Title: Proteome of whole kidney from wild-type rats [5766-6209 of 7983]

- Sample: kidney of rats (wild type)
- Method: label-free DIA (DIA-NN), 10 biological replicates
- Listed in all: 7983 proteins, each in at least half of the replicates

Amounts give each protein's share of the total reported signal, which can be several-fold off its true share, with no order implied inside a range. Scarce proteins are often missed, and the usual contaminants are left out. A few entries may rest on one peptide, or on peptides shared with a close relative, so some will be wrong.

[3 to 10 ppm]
- A0A0G2JX36
- A0A0G2K099
- Abhd10 – Palmitoyl-protein thioesterase ABHD10, mitochondrial
- Abhd17a – Alpha/beta hydrolase domain-containing protein 17A
- Abtb2 – Ankyrin repeat and BTB/POZ domain-containing protein 2
- Accs – 1-aminocyclopropane-1-carboxylate synthase-like
- Ace2 – Angiotensin-converting enzyme 2
- Adck1 – AarF domain-containing protein kinase 1
- Adss1 – Adenylosuccinate synthetase isozyme 1
- Ago3 – Protein argonaute-3
- Agpat4 – 1-acyl-sn-glycerol-3-phosphate acyltransferase delta
- Akr1c15 – Aldo-keto reductase family 1 member C15
- Aktip – AKT-interacting protein
- Alas1 – 5-aminolevulinate synthase, non-specific, mitochondrial
- Albfm1 – Albumin superfamily member 1
- Alg6 – Dolichyl pyrophosphate Man9GlcNAc2 alpha-1,3-glucosyltransferase
- Alkbh7 – Alpha-ketoglutarate-dependent dioxygenase alkB homolog 7, mitochondrial
- Amot
- Amy1a
- Anapc13 – Anaphase-promoting complex subunit 13
- Anapc2 – Anaphase-promoting complex subunit 2
- Angptl2 – Angiopoietin-like 2
- Ankle2 – Ankyrin repeat and LEM domain-containing protein 2
- Ankrd28 – Ankyrin repeat domain 28
- Ankrd40 – Ankyrin repeat domain 40
- Anks3 – Ankyrin repeat and SAM domain-containing protein 3
- Aox4 – Aldehyde oxidase 4
- Ap5z1 – Adaptor related protein complex 5 subunit zeta 1
- Apba1 – Amyloid-beta A4 precursor protein-binding family A member 1
- Apc – Adenomatous polyposis coli protein
- Arhgap25 – Rho GTPase activating protein 25
- Arhgap8 – Rho GTPase activating protein 8
- Arhgef2 – Rho guanine nucleotide exchange factor 2
- Arih2 – E3 ubiquitin-protein ligase ARIH2
- Arl2bp – ADP-ribosylation factor-like protein 2-binding protein
- Arl6ip6 – ADP-ribosylation factor-like protein 6-interacting protein 6
- Armh3 – Armadillo-like helical domain containing 3
- Arsl – Steryl-sulfatase
- Atg13 – Autophagy-related protein 13
- Atp2a1 – Sarcoplasmic/endoplasmic reticulum calcium ATPase 1
- Atp2a3 – Sarcoplasmic/endoplasmic reticulum calcium ATPase 3
- Atxn1 – Ataxin-1
- Atxn3 – Ataxin-3
- B3gnt2 – Hexosyltransferase
- Bbs9 – Bardet-Biedl syndrome 9
- Bcl2l2 – Bcl-2-like protein 2
- Begain – Brain-enriched guanylate kinase-associated protein
- Bet1 – BET1 homolog
- Bod1 – Biorientation of chromosomes in cell division protein 1
- Bod1l1 – Biorientation of chromosomes in cell division 1-like 1
- Bspry – B box and SPRY domain-containing protein
- Btaf1 – B-TFIID TATA-box binding protein associated factor 1
- Bysl – Bystin
- C11h22orf39 – Synaptic plasticity regulator PANTS
- C1h11orf98 – Similar to human chromosome 11 open reading frame 98
- C1qb – Complement C1q subcomponent subunit B
- C1qtnf5 – Complement C1q tumor necrosis factor-related protein 5
- C1qtnf7 – C1q and TNF related 7
- C6 – Complement component C6
- C9h6orf132 – Similar to human chromosome 6 open reading frame 132
- Ccdc115 – Vacuolar ATPase assembly protein VMA22
- Ccl6 – C-C motif chemokine 6
- Ccn2 – CCN family member 2
- Cdc123 – Translation initiation factor eIF2 assembly protein
- Cdc34 – Cell division cycle 34, ubiqiutin conjugating enzyme
- Cdh3 – Cadherin 3
- Cdkn2aipnl – CDKN2AIP N-terminal-like protein
- Cebpz – CCAAT/enhancer-binding protein zeta
- Cebpzos – CEBPZ opposite strand
- Cep131 – Centrosomal protein 131
- Cetn3 – Centrin-3
- Chac2 – Putative glutathione-specific gamma-glutamylcyclotransferase 2
- Chchd5 – Coiled-coil-helix-coiled-coil-helix domain containing 5
- Churc1 – Protein Churchill
- Cib1 – Calcium and integrin-binding protein 1
- Clasp1 – Cytoplasmic linker associated protein 1
- Clp1 – Polyribonucleotide 5'-hydroxyl-kinase Clp1
- Cmtm3
- Cnot7
- Coprs – Coordinator of PRMT5 and differentiation stimulator
- Cox18 – Cytochrome c oxidase assembly factor COX18
- Cpeb4 – Cytoplasmic polyadenylation element binding protein 4
- Cpn1 – Carboxypeptidase N catalytic chain
- Cpne2 – Copine-2
- Cpne8 – Copine-8
- Cps1 – Carbamoyl-phosphate synthase [ammonia], mitochondrial
- Cstf1 – Cleavage stimulation factor subunit 1
- Ctsf – Cathepsin F
- Cx3cl1 – Fractalkine
- Cyfip2 – Cytoplasmic FMR1-interacting protein
- Cyld – Ubiquitin carboxyl-terminal hydrolase CYLD
- Daam2 – Dishevelled associated activator of morphogenesis 2
- Dalrd3 – DALR anticodon-binding domain-containing protein 3
- Dchs1 – Protocadherin-16
- Dcp1a – 5'-(N(7)-methylguanosine 5'-triphospho)-[mRNA] hydrolase
- Ddn – Dendrin
- Ddx50 – RNA helicase
- Ddx56 – Probable ATP-dependent RNA helicase DDX56
- Dennd1a – DENN domain containing 1A
- Dennd1b – DENN domain containing 1B
- Dennd2d
- Dennd5b – DENN domain containing 5B
- Dgkg – Diacylglycerol kinase gamma
- Dido1 – Death-inducer obliterator 1
- Dnmt1 – DNA (cytosine-5)-methyltransferase 1
- Dnttip2 – Deoxynucleotidyltransferase, terminal, interacting protein 2
- Dpcd – Protein DPCD
- Dph1 – 2-(3-amino-3-carboxypropyl)histidine synthase subunit 1
- Dym – Dymeclin
- Dync2li1 – Cytoplasmic dynein 2 light intermediate chain 1
- Dyrk1a – Dual specificity tyrosine-phosphorylation-regulated kinase 1A
- Ears2 – Nondiscriminating glutamyl-tRNA synthetase EARS2, mitochondrial
- Efemp2
- Efna1 – Ephrin-A1
- Elof1 – Transcription elongation factor 1 homolog
- Elovl7 – Very long chain fatty acid elongase 7
- Eml3 – Echinoderm microtubule-associated protein-like 3
- Eps8l1 – Epidermal growth factor receptor kinase substrate 8-like protein 1
- Erbb3 – Receptor tyrosine-protein kinase erbB-3
- Esf1 – ESF1 homolog
- Eva1b – Eva-1 homolog B
- Exosc1 – Exosome complex component CSL4
- F1LZY6
- Fabp1 – Fatty acid-binding protein, liver
- Fads1 – Acyl-CoA (8-3)-desaturase
- Fam118b – Protein FAM118B
- Fam135a – Family with sequence similarity 135, member A
- Fam169a – Family with sequence similarity 169, member A
- Fam177a1
- Fam20c – FAM20C
- Fam3a – Fam3a protein
- Fam83g – Family with sequence similarity 83, member G
- Far1 – Fatty acyl-CoA reductase 1
- Fblim1 – Filamin-binding LIM protein 1
- Fbln1 – Fibulin-1
- Fbxo38 – F-box protein 38
- Fbxw5 – F-box/WD repeat-containing protein 5
- Fchsd2 – F-BAR and double SH3 domains protein 2
- Fem1a – Protein fem-1 homolog A
- Ferry3 – FERRY endosomal RAB5 effector complex subunit 3
- Fgd5 – FYVE, RhoGEF and PH domain containing 5
- Fkbp7
- Fmo2 – Dimethylaniline monooxygenase [N-oxide-forming] 2
- Fnbp4 – Formin binding protein 4
- Fntb – Protein farnesyltransferase subunit beta
- Frmd4b – FERM domain containing 4B
- Fstl1
- Fxyd4 – FXYD domain-containing ion transport regulator 4
- G6pc3 – Glucose-6-phosphatase 3
- Gal3st1 – Galactose-3-O-sulfotransferase 1
- Gba2 – Non-lysosomal glucosylceramidase
- Gbp5 – Guanylate binding protein 5
- Gga3 – ADP-ribosylation factor-binding protein GGA3
- Ggta1 – N-acetyllactosaminide alpha-1,3-galactosyltransferase
- Gimap8 – GTPase IMAP family member 8
- Gnl2 – Nucleolar GTP-binding protein 2
- Gnpda2 – Glucosamine-6-phosphate deaminase 2
- Gnptab – N-acetylglucosamine-1-phosphotransferase subunits alpha/beta
- Gpc1 – Glypican-1
- Grin2b – Glutamate receptor ionotropic, NMDA 2B
- Gsn – Gelsolin
- Gtf2a2 – Transcription initiation factor IIA subunit 2
- Gtf3c1 – General transcription factor 3C polypeptide 1
- Gtf3c3 – General transcription factor IIIC subunit 3
- Gtf3c5 – General transcription factor 3C polypeptide 5
- Heatr1 – HEAT repeat-containing protein 1
- Heatr5a – HEAT repeat containing 5A
- Hebp2 – Heme-binding protein 2
- Hmg20a – High mobility group protein 20A
- Hs2st1 – Heparan sulfate 2-O-sulfotransferase 1
- Idua – Alpha-L-iduronidase
- Ifgga2l1 – Interferon-gamma-inducible GTPase Ifgga3 protein
- Ift43 – Intraflagellar transport 43
- Ino80 – Chromatin-remodeling ATPase INO80
- Ints8 – Integrator complex subunit 8
- Ipo8 – Importin 8
- Irak2 – Interleukin-1 receptor-associated kinase-like 2
- Irf6 – Interferon regulatory factor 6
- Itfg1 – T-cell immunomodulatory protein
- Itga8 – Integrin alpha-8
- Itpkb – Inositol-trisphosphate 3-kinase B
- Jcad – Junctional cadherin 5 associated
- Kat7 – Histone acetyltransferase KAT7
- Kcnj15 – ATP-sensitive inward rectifier potassium channel 15
- Kctd1 – BTB/POZ domain-containing protein KCTD1
- Kdf1 – Keratinocyte differentiation factor 1
- Kiaa0319l – KIAA0319 like
- Kifap3 – Kinesin-associated protein 3
- Klc3 – Kinesin light chain 3
- Kptn – Kaptin (Actin binding protein) (Predicted), isoform CRA_a
- Lage3
- Lalba – Alpha-lactalbumin
- Lamc3 – Laminin subunit gamma 3
- Las1l – LAS1-like, ribosome biogenesis factor
- Lifr – Leukemia inhibitory factor receptor
- LOC100909750
- Loxl2 – Lysyl oxidase homolog 2
- Lpin3 – phosphatidate phosphatase
- Lrba
- Lyst – Lysosomal trafficking regulator
- Lyve1
- M0R9U2
- Mad2l1 – Mitotic spindle assembly checkpoint protein MAD2A
- Magi3 – Membrane-associated guanylate kinase, WW and PDZ domain-containing protein 3
- Man2b2 – Alpha-mannosidase
- Map3k2 – mitogen-activated protein kinase kinase kinase
- Map3k4 – Mitogen-activated protein kinase kinase kinase 4
- Mapk4 – Mitogen-activated protein kinase 4
- Mapk8 – Mitogen-activated protein kinase 8
- Mast4 – non-specific serine/threonine protein kinase
- Max – Protein max
- Mbl2 – Mannose-binding protein C
- Mblac1 – Metallo-beta-lactamase domain-containing protein 1
- Mcm3ap – Germinal-center associated nuclear protein
- Mecom – MDS1 and EVI1 complex locus
- Met – Hepatocyte growth factor receptor
- Mettl2 – tRNA N(3)-cytidine methyltransferase
- Mib1 – E3 ubiquitin-protein ligase MIB1
- Micu3 – Calcium uptake protein 3, mitochondrial
- Mkrn1 – RING-type E3 ubiquitin transferase
- Mnda – Interferon activated gene 204
- Morf4l2 – Mortality factor 4-like protein 2
- Mospd1 – Motile sperm domain-containing protein 1
- Mphosph6 – LOC686999 protein
- Mrto4
- Msh2 – DNA mismatch repair protein Msh2
- Msto1 – Protein misato homolog 1
- Mtg1 – Mitochondrial GTPase 1
- Mvk – Mevalonate kinase
- Mycbp2
- Myh4 – Myosin-4
- Myo10 – Unconventional myosin-X
- Myom2 – Myomesin 2
- Naglt1
- Ncdn – Neurochondrin
- Nckipsd – NCK interacting protein with SH3 domain
- Nf1 – Neurofibromin
- Nfkb2
- Nkap – NF-kappa-B-activating protein
- Nmd3 – 60S ribosomal export protein NMD3
- Nol9
- Nosip – Nitric oxide synthase-interacting protein
- Nostrin – Nostrin
- Nr2c2 – Nuclear receptor subfamily 2 group C member 2
- Nrbf2 – Nuclear receptor-binding factor 2
- Nuak2 – NUAK family SNF1-like kinase 2
- Nup188 – Nucleoporin NUP188
- Nup35 – Nucleoporin NUP35
- Nxn – Nucleoredoxin
- Oaf – Out at first protein homolog
- Ocrl – Inositol polyphosphate 5-phosphatase OCRL
- Os9 – Protein OS-9
- Palb2 – Partner and localizer of BRCA2
- Pam – Peptidylglycine alpha-amidating monooxygenase
- Parp10 – Poly [ADP-ribose] polymerase
- Pcid2 – PCI domain-containing protein 2
- Pdcd2 – Programmed cell death protein 2
- Pde1b – Dual specificity calcium/calmodulin-dependent 3',5'-cyclic nucleotide phosphodiesterase 1B
- Pde3a – cGMP-inhibited 3',5'-cyclic phosphodiesterase 3A
- Pdrg1 – p53 and DNA damage-regulated protein 1
- Pdzd8 – PDZ domain-containing protein 8
- Pex11b – Peroxisomal biogenesis factor 11 beta
- Pglyrp2 – Peptidoglycan recognition protein 2
- Phf6 – PHD finger protein 6
- Phlpp2 – PH domain leucine-rich repeat-containing protein phosphatase 2
- Pi4kb – Phosphatidylinositol 4-kinase beta
- Pick1 – PRKCA-binding protein
- Pip5k1c – Phosphatidylinositol 4-phosphate 5-kinase type-1 gamma
- Pitpnm1 – Membrane-associated phosphatidylinositol transfer protein 1
- Pla2g6 – 85/88 kDa calcium-independent phospholipase A2
- Plaat3 – Phospholipase A and acyltransferase 3
- Plek – Pleckstrin
- Plin2 – Perilipin
- Plod2 – Procollagen-lysine,2-oxoglutarate 5-dioxygenase 2
- Plxna1
- Plxnb1 – Plexin-B1
- Plxnd1 – Plexin-D1
- Pold1 – DNA polymerase delta catalytic subunit
- Ppil2 – RING-type E3 ubiquitin-protein ligase PPIL2
- Ppip5k2 – Inositol hexakisphosphate and diphosphoinositol-pentakisphosphate kinase
- Ppp1r16a – Protein phosphatase 1 regulatory inhibitor subunit 16B
- Ppp6r2 – Protein phosphatase 6, regulatory subunit 2
- Prcc – Proline rich mitotic checkpoint control factor
- Prkag2 – Protein kinase AMP-activated non-catalytic subunit gamma 2
- Prkrip1 – PRKR interacting protein 1
- Prl – Prolactin
- Prorsd1
- Prss30 – Serine protease 30
- Prss8 – Prostasin
- Ptgis – Prostacyclin synthase
- Pus10 – tRNA pseudouridine(55) synthase
- Q6AXM9 – RNA ligase 1
- Qpctl – Glutaminyl-peptide cyclotransferase-like protein
- Qtrt1 – Queuine tRNA-ribosyltransferase catalytic subunit 1
- Qtrt2
- Rab11a – Ras-related protein Rab-11A
- Rab20 – Ras-related protein Rab-20
- Rab3il1 – Guanine nucleotide exchange factor for Rab-3A
- Rabac1 – Prenylated Rab acceptor protein 1
- Rapgef1 – CRK SH3-binding GNRP
- Rasa4 – RAS p21 protein activator 4
- Rassf2 – Ras association domain-containing protein 2
- Rassf6 – Ras association domain-containing protein 6
- Rb1cc1 – RB1-inducible coiled-coil protein 1
- Rbfox2 – RNA binding protein fox-1 homolog 2
- Rbm6 – RNA binding motif protein 6
- Rbms2 – RNA binding motif, single stranded interacting protein 2
- Rcbtb2 – RCC1 and BTB domain-containing protein 2
- rCG_37581
- Recql – ATP-dependent DNA helicase Q1
- Retn – Resistin
- Retreg3 – Fam134c protein
- Rfc2 – Replication factor C subunit 2
- Rflnb – Refilin-B
- Rgcc – Regulator of cell cycle RGCC
- Rgl1
- Rhoq – Rho-related GTP-binding protein RhoQ
- Riok3 – Serine/threonine-protein kinase RIO3
- Riox2 – Ribosomal oxygenase 2
- Rnaseh2a – Ribonuclease H2 subunit A
- Rnaseh2b – Ribonuclease H2 subunit B
- Rnf13 – E3 ubiquitin-protein ligase RNF13
- Rnf2 – E3 ubiquitin-protein ligase RING2
- Rngtt – mRNA-capping enzyme
- Robo4 – Roundabout homolog 4
- Rock1
- Rpp25 – Ribonuclease P protein subunit p25
- Rpp30 – Ribonuclease P/MRP subunit p30
- Rpp40 – Ribonuclease P protein subunit p40
- Rps2-ps42 – Small ribosomal subunit protein uS5
- Rps6kb1 – Ribosomal protein S6 kinase beta-1
- Rrp15 – RRP15-like protein
- Rrp9 – U3 small nucleolar RNA-interacting protein 2
- Rspry1 – Ring finger and SPRY domain containing 1
- Rsrp1 – Arginine/serine-rich protein 1
- RT1-CE7
- Sap30bp – SAP30 binding protein
- Saraf – Store-operated calcium entry-associated regulatory factor
- Sbf2 – LOC691036 protein
- Scarf2 – Scavenger receptor class F, member 2
- Sec14l1 – SEC14-like lipid binding 1
- Sec16b – Protein transport protein Sec16B
- Secisbp2l – SECIS binding protein 2-like
- Sesn2 – Sestrin 2
- Sgcd – Sarcoglycan, delta
- Sgk3 – Serine/threonine-protein kinase Sgk3
- Sh3bp4 – SH3 domain-binding protein 4
- Sh3bp5 – SH3 domain-binding protein 5
- Sh3yl1 – SH3 domain-containing YSC84-like protein 1
- Shank2 – SH3 and multiple ankyrin repeat domains protein 2
- Shroom3 – Shroom family member 3
- Sike1 – Suppressor of IKBKE 1
- Slc1a4
- Slc25a19 – Mitochondrial thiamine pyrophosphate carrier
- Slc25a32 – Solute carrier family 25 member 32
- Slc28a2 – Sodium/nucleoside cotransporter 2
- Slc30a7 – Zinc transporter 7
- Slc31a1 – High affinity copper uptake protein 1
- Slc34a2 – Sodium-dependent phosphate transport protein 2B
- Slc35b4 – Solute carrier family 35 member B4
- Slc35d1 – Solute carrier family 35 member D1
- Slc39a7 – Zinc transporter SLC39A7
- Slc43a3 – Solute carrier family 43, member 3
- Slc44a3 – Choline transporter-like protein 3
- Slc4a5 – Electrogenic sodium bicarbonate cotransporter 4
- Slco1a6 – Solute carrier organic anion transporter family member 1A6
- Slit2 – Slit guidance ligand 2
- Smug1 – Single-strand selective monofunctional uracil-DNA glycosylase
- Smyd5 – Protein-lysine N-trimethyltransferase SMYD5
- Snupn – Snurportin-1
- Soat1 – Sterol O-acyltransferase 1
- Sos1 – SOS Ras/Rac guanine nucleotide exchange factor 1
- Spout1 – 28S rRNA (uridine-N(3))-methyltransferase
- Sqle – Squalene monooxygenase
- Srbd1 – S1 RNA-binding domain-containing protein 1
- Ss18l1 – Calcium-responsive transcription coactivator
- Ssbp3 – Single-stranded DNA-binding protein 3
- St3gal5 – Lactosylceramide alpha-2,3-sialyltransferase
- St6galnac3 – Alpha-N-acetylgalactosaminide alpha-2,6-sialyltransferase 3
- Stbd1 – Starch-binding domain-containing protein 1
- Syde1 – Rho GTPase-activating protein SYDE1
- Syne3 – Spectrin repeat containing, nuclear envelope family member 3
- Taf5 – Transcription initiation factor TFIID subunit 5
- Taf6 – Transcription initiation factor TFIID subunit 6
- Taok3 – Serine/threonine-protein kinase TAO3
- Tapbpl
- Taz
- Tbc1d4 – TBC1 domain family member 4
- Tbl1x
- Tcirg1 – V-type proton ATPase subunit a
- Tek – receptor protein-tyrosine kinase
- Tff1 – Trefoil factor 1
- Tfip11 – Tuftelin-interacting protein 11
- Thap11 – THAP domain-containing protein 11
- Thoc7 – THO complex subunit 7
- Thumpd3
- Tjp3 – Tight junction protein 3
- Tmem175 – Endosomal/lysosomal proton channel TMEM175
- Tmem176b – Transmembrane protein 176B
- Tmem178a – Transmembrane protein 178A
- Tmem59 – Transmembrane protein 59
- Tmem82 – Transmembrane protein 82
- Tnnc2 – Troponin C, skeletal muscle
- Tnrc6b – Trinucleotide repeat containing adaptor 6B
- Tor1b
- Tpd52l1 – TPD52 like 1
- Traf3 – TNF receptor-associated factor
- Tspan4
- Tut7 – RNA uridylyltransferase
- Twsg1 – Twisted gastrulation BMP signaling modulator 1
- Txnrd3 – thioredoxin-disulfide reductase (NADPH)
- Ube2o – Ubiquitin-conjugating enzyme E2O
- Ubp1 – Upstream binding protein 1
- Ubr3 – E3 ubiquitin-protein ligase
- Ubr7 – Ubiquitin protein ligase E3 component n-recognin 7
- Ubtd1 – Ubiquitin domain-containing protein 1
- Ufsp1
- Usf1
- Usp40 – Ubiquitin carboxyl-terminal hydrolase 40
- Utp15 – U3 small nucleolar RNA-associated protein 15 homolog
- Utp3 – Something about silencing protein 10
- Vamp4 – Vesicle-associated membrane protein 4
- Vldlr – Very low-density lipoprotein receptor
- Was – WASP actin nucleation promoting factor
- Wdfy2 – WD repeat and FYVE domain containing 2
- Wdr18 – WD repeat-containing protein 18
- Wdr43 – WD repeat-containing protein 43
- Wdr54 – WD repeat domain 54
- Wdr59 – WD repeat domain 59
- Wdtc1 – WD and tetratricopeptide repeats protein 1
- Wfdc2 – WAP four-disulfide core domain protein 2
- Wipi1 – WD repeat domain phosphoinositide-interacting protein 1
- Wrnip1 – ATPase WRNIP1
- Wwc1 – WW and C2 domain containing 1
- Xaf1 – XIAP associated factor 1
- Xiap – E3 ubiquitin-protein ligase XIAP
- Xpc – XPC complex subunit, DNA damage recognition and repair factor
- Yrdc – Threonylcarbamoyl-AMP synthase
- Zc3h13 – Zinc finger CCCH type containing 13
- Zdhhc3 – Palmitoyltransferase ZDHHC3
- Zfp36l2 – mRNA decay activator protein ZFP36
- Zfp512b – Zinc finger protein 512B
- Zfp593 – Zinc finger protein 593
- Zmym3 – Zinc finger MYM-type containing 3